# Pseudomonas putida PP_0565 (Enzyme) [Q88QC9]

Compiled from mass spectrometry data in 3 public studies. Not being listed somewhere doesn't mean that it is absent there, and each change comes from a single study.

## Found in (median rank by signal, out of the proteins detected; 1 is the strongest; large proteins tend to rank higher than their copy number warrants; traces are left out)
  cultured cells: no. 2500 of 3700 (1 study)

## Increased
  engineered Pseudomonas putida KT2440 strain grown in M9 minimal medium | L-malate added to D-alanine vs D-alanine alone | 1.8-fold (n=3)
  Pseudomonas putida KT2440 engineered strain 2595 | 24 h vs 8 h in tubes | quantified only in tube 24 h (n=3)